## OSJNBa0084A10.6 (GrpE protein homolog), Oryza sativa [Q7XQP9]

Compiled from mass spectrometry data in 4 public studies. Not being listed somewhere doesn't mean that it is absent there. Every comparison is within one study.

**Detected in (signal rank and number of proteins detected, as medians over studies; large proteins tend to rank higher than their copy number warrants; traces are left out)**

seedling  #950 of 4200 (1 study)
leaf  #2200 of 8200 (2 studies, 2000 to 2300)
shoot (Oryza sativa with Rhizoctonia solani)  #1800 of 4300 (1 study)
shoot  #1900 of 4300 (1 study)